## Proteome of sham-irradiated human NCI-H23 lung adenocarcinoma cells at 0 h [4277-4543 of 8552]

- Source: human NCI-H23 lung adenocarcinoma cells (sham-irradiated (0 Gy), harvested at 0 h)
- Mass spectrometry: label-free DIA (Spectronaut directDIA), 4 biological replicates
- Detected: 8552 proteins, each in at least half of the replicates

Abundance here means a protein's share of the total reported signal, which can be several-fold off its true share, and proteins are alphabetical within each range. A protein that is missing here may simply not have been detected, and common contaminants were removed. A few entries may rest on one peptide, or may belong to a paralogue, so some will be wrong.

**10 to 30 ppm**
gene	protein_id	protein_name
ABCD1	P33897	ATP-binding cassette sub-family D member 1
ABHD14A-ACY1	A0A1B0GW23	N-acyl-aliphatic-L-amino acid amidohydrolase
ABRAXAS2	Q15018	BRISC complex subunit Abraxas 2
ACVR1	Q04771	Activin receptor type-1
ADA	P00813	Adenosine deaminase
ADISSP	Q9GZN8	Adipose-secreted signaling protein
AFG2B	Q9BVQ7	ATPase family gene 2 protein homolog B
AGAP3	Q96P47	Arf-GAP with GTPase, ANK repeat and PH domain-containing protein 3
AGRN	O00468	Agrin
AKAP17A	Q02040	A-kinase anchor protein 17A
AKAP8	O43823	A-kinase anchor protein 8
ALCAM	Q13740	CD166 antigen
ALKBH5	Q6P6C2	RNA demethylase ALKBH5
ALKBH7	Q9BT30	Alpha-ketoglutarate-dependent dioxygenase alkB homolog 7, mitochondrial
ANKEF1	Q9NU02	Ankyrin repeat and EF-hand domain-containing protein 1
AP3S2	P59780	AP-3 complex subunit sigma-2
APOL5	Q9BWW9	Apolipoprotein L5
APPL1	Q9UKG1	DCC-interacting protein 13-alpha
ASMTL	O95671	Probable bifunctional dTTP/UTP pyrophosphatase/methyltransferase protein
ASPM	Q8IZT6	Abnormal spindle-like microcephaly-associated protein
ATF6B	Q99941	Cyclic AMP-dependent transcription factor ATF-6 beta
ATN1	P54259	Atrophin-1
ATOX1	O00244	Copper transport protein ATOX1
BAIAP2	Q9UQB8	BAR/IMD domain-containing adapter protein 2
BICD1	Q96G01	Protein bicaudal D homolog 1
BIRC5	O15392	Baculoviral IAP repeat-containing protein 5
BTAF1	O14981	TATA-binding protein-associated factor 172
BUD13	Q9BRD0	BUD13 homolog
C17orf75	Q9HAS0	Protein Njmu-R1
C3orf33	Q6P1S2	Protein C3orf33
CACTIN	Q8WUQ7	Splicing factor Cactin
CAP2	P40123	Adenylyl cyclase-associated protein 2
CBR4	Q8N4T8	3-oxoacyl-[acyl-carrier-protein] reductase
CC2D1A	Q6P1N0	Coiled-coil and C2 domain-containing protein 1A
CCDC88A	Q3V6T2	Girdin
CHCHD5	Q9BSY4	Coiled-coil-helix-coiled-coil-helix domain-containing protein 5
CHPT1	Q8WUD6	Cholinephosphotransferase 1
CKAP2	Q8WWK9	Cytoskeleton-associated protein 2
CNNM2	Q9H8M5	Metal transporter CNNM2
COIL	P38432	Coilin
COL15A1	P39059	Collagen alpha-1(XV) chain
COL6A3	P12111	Collagen alpha-3(VI) chain
COMMD10	Q9Y6G5	COMM domain-containing protein 10
COMMD9	Q9P000	COMM domain-containing protein 9
COQ7	Q99807	NADPH-dependent 3-demethoxyubiquinone 3-hydroxylase, mitochondrial
COX11	Q9Y6N1	Cytochrome c oxidase assembly protein COX11, mitochondrial
CPSF4	O95639	Cleavage and polyadenylation specificity factor subunit 4
CSNK1D	P48730	Casein kinase I isoform delta
CUTC	Q9NTM9	Copper homeostasis protein cutC homolog
CXXC1	Q9P0U4	CXXC-type zinc finger protein 1
DAPK3	O43293	Death-associated protein kinase 3
DCBLD2	Q96PD2	Discoidin, CUB and LCCL domain-containing protein 2
DCP1A	Q9NPI6	mRNA-decapping enzyme 1A
DCP1B	Q8IZD4	mRNA-decapping enzyme 1B
DDX11	Q96FC9	ATP-dependent DNA helicase DDX11
DDX24	Q9GZR7	ATP-dependent RNA helicase DDX24
DHDDS	Q86SQ9	Dehydrodolichyl diphosphate synthase complex subunit DHDDS
DHX35	Q9H5Z1	Probable ATP-dependent RNA helicase DHX35
DHX40	Q8IX18	Probable ATP-dependent RNA helicase DHX40
DIAPH3	Q9NSV4	Protein diaphanous homolog 3
DIS3L2	Q8IYB7	DIS3-like exonuclease 2
DNMBP	Q6XZF7	Dynamin-binding protein
DPCD	Q9BVM2	Protein DPCD
DPY19L4	Q7Z388	Probable C-mannosyltransferase DPY19L4
DR1	Q01658	Protein Dr1
EEPD1	Q7L9B9	Endonuclease/exonuclease/phosphatase family domain-containing protein 1
EHBP1L1	Q8N3D4	EH domain-binding protein 1-like protein 1
EIF1AD	Q8N9N8	Probable RNA-binding protein EIF1AD
EIF4E2	O60573	Eukaryotic translation initiation factor 4E type 2
ELOA	Q14241	Elongin-A
ENDOD1	O94919	Endonuclease domain-containing 1 protein
ENOPH1	Q9UHY7	Enolase-phosphatase E1
EREG	O14944	Proepiregulin
EXOC6	Q8TAG9	Exocyst complex component 6
EYA3	Q99504	Protein phosphatase EYA3
FAM114A2	Q9NRY5	Protein FAM114A2
FAM120B	Q96EK7	Constitutive coactivator of peroxisome proliferator-activated receptor gamma
FAM168A	Q92567	Protein FAM168A
FAM50B	Q9Y247	Protein FAM50B
FAM83D	Q9H4H8	Protein FAM83D
FBXO22	Q8NEZ5	F-box only protein 22
FHAD1	B1AJZ9	Forkhead-associated domain-containing protein 1
FILIP1	Q7Z7B0	Filamin-A-interacting protein 1
FOXJ2	Q9P0K8	Forkhead box protein J2
FTH1	P02794	Ferritin heavy chain
GALM	B8ZZ75	Galactose mutarotase
GCNT1	Q02742	Beta-1,3-galactosyl-O-glycosyl-glycoprotein beta-1,6-N-acetylglucosaminyltransferase
GINS3	Q9BRX5	DNA replication complex GINS protein PSF3
GINS4	Q9BRT9	DNA replication complex GINS protein SLD5
GIT1	Q9Y2X7	ARF GTPase-activating protein GIT1
GK	P32189	Glycerol kinase
GLB1	P16278	Beta-galactosidase
GLIPR2	Q9H4G4	Golgi-associated plant pathogenesis-related protein 1
GMPPA	Q96IJ6	Mannose-1-phosphate guanylyltransferase regulatory subunit alpha
GNAQ	P50148	Guanine nucleotide-binding protein G(q) subunit alpha
GPATCH11	Q8N954	G patch domain-containing protein 11
GRAMD2B	Q96HH9	GRAM domain-containing protein 2B
GRIPAP1	Q4V328	GRIP1-associated protein 1
GSE1	Q14687	Genetic suppressor element 1
GSPT2	Q8IYD1	Eukaryotic peptide chain release factor GTP-binding subunit ERF3B
GSR	P00390	Glutathione reductase, mitochondrial
GTPBP8	Q8N3Z3	GTP-binding protein 8
GTSE1	Q9NYZ3	G2 and S phase-expressed protein 1
H0Y858	H0Y858	Toll-like receptor 9
HMBS	P08397	Porphobilinogen deaminase
HMCES	Q96FZ2	Abasic site processing protein HMCES
HMGN1	P05114	Non-histone chromosomal protein HMG-14
HMMR	O75330	Hyaluronan mediated motility receptor
HSD17B8	Q92506	(3R)-3-hydroxyacyl-CoA dehydrogenase
HSPA4L	O95757	Heat shock 70 kDa protein 4L
IFI35	P80217	Interferon-induced 35 kDa protein
IGFBP2	P18065	Insulin-like growth factor-binding protein 2
IGFBP4	P22692	Insulin-like growth factor-binding protein 4
IGSF8	Q969P0	Immunoglobulin superfamily member 8
INF2	Q27J81	Inverted formin-2
INTS9	Q9NV88	Integrator complex subunit 9
IPO11	Q9UI26	Importin-11
KCTD5	Q9NXV2	BTB/POZ domain-containing protein KCTD5
KDELR3	O43731	ER lumen protein-retaining receptor 3
KIF1A	Q12756	Kinesin-like protein KIF1A
KLC2	Q9H0B6	Kinesin light chain 2
KMT2A	Q03164	Histone-lysine N-methyltransferase 2A
KNTC1	P50748	Kinetochore-associated protein 1
LAMA2	P24043	Laminin subunit alpha-2
LATS1	O95835	Serine/threonine-protein kinase LATS1
LIMS1	P48059	LIM and senescent cell antigen-like-containing domain protein 1
LITAF	Q99732	Lipopolysaccharide-induced tumor necrosis factor-alpha factor
LPCAT1	Q8NF37	Lysophosphatidylcholine acyltransferase 1
LSM1	O15116	U6 snRNA-associated Sm-like protein LSm1
LSS	P48449	Lanosterol synthase
LYRM1	O43325	LYR motif-containing protein 1
MAD2L2	Q9UI95	Mitotic spindle assembly checkpoint protein MAD2B
MAEA	Q7L5Y9	E3 ubiquitin-protein transferase MAEA
MAP2K7	O14733	Dual specificity mitogen-activated protein kinase kinase 7
MAP4K5	Q9Y4K4	Mitogen-activated protein kinase kinase kinase kinase 5
MED29	Q9NX70	Mediator of RNA polymerase II transcription subunit 29
MED31	Q9Y3C7	Mediator of RNA polymerase II transcription subunit 31
MED8	Q96G25	Mediator of RNA polymerase II transcription subunit 8
METTL2B	Q6P1Q9	tRNA N(3)-cytidine methyltransferase METTL2B
MGAT5	Q09328	Alpha-1,6-mannosylglycoprotein 6-beta-N-acetylglucosaminyltransferase A
MICA	Q29983	MHC class I polypeptide-related sequence A
MID1	O15344	E3 ubiquitin-protein ligase Midline-1
MMP24OS	A0A0U1RRL7	Protein MMP24OS
MORC3	Q14149	MORC family CW-type zinc finger protein 3
MRPL57	Q9BQC6	Large ribosomal subunit protein mL63
NAB1	Q13506	NGFI-A-binding protein 1
NCKAP5L	Q9HCH0	Nck-associated protein 5-like
NDRG1	Q92597	Protein NDRG1
NIF3L1	Q9GZT8	NIF3-like protein 1
NOC4L	Q9BVI4	Nucleolar complex protein 4 homolog
NT5C2	P49902	Cytosolic purine 5'-nucleotidase
NUBPL	Q8TB37	Iron-sulfur cluster transfer protein NUBPL
NUDCD3	Q8IVD9	NudC domain-containing protein 3
NUDT16L1	Q9BRJ7	Tudor-interacting repair regulator protein
NXT2	Q9NPJ8	NTF2-related export protein 2
OMA1	Q96E52	Metalloendopeptidase OMA1, mitochondrial
OTUD6B	Q8N6M0	Deubiquitinase OTUD6B
P4HA2	O15460	Prolyl 4-hydroxylase subunit alpha-2
PAFAH2	Q99487	Platelet-activating factor acetylhydrolase 2, cytoplasmic
PCBD1	P61457	Pterin-4-alpha-carbinolamine dehydratase
PDXP	Q96GD0	Chronophin
PEX5	P50542	Peroxisomal targeting signal 1 receptor
PHACTR4	Q8IZ21	Phosphatase and actin regulator 4
PHPT1	Q9NRX4	14 kDa phosphohistidine phosphatase
PIGK	Q92643	GPI-anchor transamidase
PIR	O00625	Pirin
PLD2	O14939	Phospholipase D2
PLS1	Q14651	Plastin-1
POLR3C	Q9BUI4	DNA-directed RNA polymerase III subunit RPC3
PPIL3	Q9H2H8	Peptidyl-prolyl cis-trans isomerase-like 3
PPP1R13B	A0A3B3ISJ2	Protein phosphatase 1 regulatory subunit 13B
PSMC3IP	Q9P2W1	Homologous-pairing protein 2 homolog
PTCD2	Q8WV60	Pentatricopeptide repeat-containing protein 2, mitochondrial
PURA	Q00577	Transcriptional activator protein Pur-alpha
PYCR3	Q53H96	Pyrroline-5-carboxylate reductase 3
RAB22A	Q9UL26	Ras-related protein Rab-22A
RAP2B	P61225	Ras-related protein Rap-2b
RBKS	Q9H477	Ribokinase
RBM45	Q8IUH3	RNA-binding protein 45
RBMS1	P29558	RNA-binding motif, single-stranded-interacting protein 1
RCN2	Q14257	Reticulocalbin-2
RELL1	Q8IUW5	RELT-like protein 1
RETREG2	Q8NC44	Reticulophagy regulator 2
RFX1	P22670	MHC class II regulatory factor RFX1
RFX5	P48382	DNA-binding protein RFX5
RHBDF2	Q6PJF5	Inactive rhomboid protein 2
RICTOR	Q6R327	Rapamycin-insensitive companion of mTOR
RIOK1	Q9BRS2	Serine/threonine-protein kinase RIO1
RNASEH2A	O75792	Ribonuclease H2 subunit A
RPP30	P78346	Ribonuclease P protein subunit p30
RRAGA	Q7L523	Ras-related GTP-binding protein A
RRM2B	Q7LG56	Ribonucleoside-diphosphate reductase subunit M2 B
RYR2	Q92736	Ryanodine receptor 2
SAAL1	Q96ER3	Protein SAAL1
SCARB2	Q14108	Lysosome membrane protein 2
SELENON	Q9NZV5	Selenoprotein N
SETD1A	O15047	Histone-lysine N-methyltransferase SETD1A
SETD3	Q86TU7	Actin-histidine N-methyltransferase
SHB	Q15464	SH2 domain-containing adapter protein B
SIRT5	Q9NXA8	NAD-dependent protein deacylase sirtuin-5, mitochondrial
SLC12A9	Q9BXP2	Solute carrier family 12 member 9
SLC20A1	Q8WUM9	Sodium-dependent phosphate transporter 1
SLC20A2	Q08357	Sodium-dependent phosphate transporter 2
SLC25A25	Q6KCM7	Mitochondrial adenyl nucleotide antiporter SLC25A25
SLC30A9	Q6PML9	Proton-coupled zinc antiporter SLC30A9, mitochondrial
SLC50A1	Q9BRV3	Sugar transporter SWEET1
SLC7A11	Q9UPY5	Cystine/glutamate transporter
SLC9A6	Q92581	Sodium/hydrogen exchanger 6
SMARCAL1	Q9NZC9	SWI/SNF-related matrix-associated actin-dependent regulator of chromatin subfamily A-like protein 1
SMYD5	Q6GMV2	Protein-lysine N-trimethyltransferase SMYD5
SNCA	P37840	Alpha-synuclein
SNIP1	Q8TAD8	Smad nuclear-interacting protein 1
SNX8	Q9Y5X2	Sorting nexin-8
SPAST	Q9UBP0	Spastin
STIM1	Q13586	Stromal interaction molecule 1
STK10	O94804	Serine/threonine-protein kinase 10
STK3	Q13188	Serine/threonine-protein kinase 3
STK38L	Q9Y2H1	Serine/threonine-protein kinase 38-like
SURF2	Q15527	Surfeit locus protein 2
SYNE2	Q8WXH0	Nesprin-2
SYNRG	Q9UMZ2	Synergin gamma
SYT1	P21579	Synaptotagmin-1
TAF4	O00268	Transcription initiation factor TFIID subunit 4
TAF6	P49848	Transcription initiation factor TFIID subunit 6
TAF9B	Q9HBM6	Transcription initiation factor TFIID subunit 9B
TANC2	A0A8I5KXR5	Tetratricopeptide repeat, ankyrin repeat and coiled-coil containing 2
TBC1D15	Q8TC07	TBC1 domain family member 15
TBP	P20226	TATA-box-binding protein
TGFBR1	P36897	TGF-beta receptor type-1
THUMPD1	Q9NXG2	THUMP domain-containing protein 1
TIMELESS	Q9UNS1	Protein timeless homolog
TJAP1	Q5JTD0	Tight junction-associated protein 1
TM4SF1	P30408	Transmembrane 4 L6 family member 1
TMEM104	Q8NE00	Transmembrane protein 104
TMEM179B	Q7Z7N9	Transmembrane protein 179B
TMEM185A	Q8NFB2	Transmembrane protein 185A
TMSB15A/TMSB15B/TMSB15C	P0CG34	Thymosin beta-15A
TNFRSF10D	Q9UBN6	Tumor necrosis factor receptor superfamily member 10D
TP53I11	O14683	Tumor protein p53-inducible protein 11
TRMT1	Q9NXH9	tRNA (guanine(26)-N(2))-dimethyltransferase
TRMT1L	Q7Z2T5	tRNA (guanine(27)-N(2))-dimethyltransferase
TSEN34	Q9BSV6	tRNA-splicing endonuclease subunit Sen34
TSNAX	Q99598	Translin-associated protein X
TSPAN13	O95857	Tetraspanin-13
TTC5	Q8N0Z6	Tetratricopeptide repeat protein 5
TTLL12	Q14166	Tubulin--tyrosine ligase-like protein 12
UBXN7	O94888	UBX domain-containing protein 7
UNC119B	A6NIH7	Protein unc-119 homolog B
UPF2	Q9HAU5	Regulator of nonsense transcripts 2
URB2	Q14146	Unhealthy ribosome biogenesis protein 2 homolog
USF2	Q15853	Upstream stimulatory factor 2
VKORC1L1	A0A3B3ISV4	vitamin-K-epoxide reductase (warfarin-sensitive)
WARS1	P23381	Tryptophan--tRNA ligase, cytoplasmic
WDR44	Q5JSH3	WD repeat-containing protein 44
WDR89	Q96FK6	WD repeat-containing protein 89
WRN	Q14191	Bifunctional 3'-5' exonuclease/ATP-dependent helicase WRN
XRN1	Q8IZH2	5'-3' exoribonuclease 1
YBX1	P67809	Y-box-binding protein 1
YEATS4	O95619	YEATS domain-containing protein 4
YIF1B	Q5BJH7	Protein YIF1B
ZBTB7A	O95365	Zinc finger and BTB domain-containing protein 7A
ZDHHC17	Q8IUH5	Palmitoyltransferase ZDHHC17
ZMYM3	Q14202	Zinc finger MYM-type protein 3
ZNF143	P52747	Zinc finger protein 143
ZNF428	Q96B54	Zinc finger protein 428
ZNF830	Q96NB3	Zinc finger protein 830
ZWINT	O95229	Outer kinetochore KNL1 complex subunit ZWINT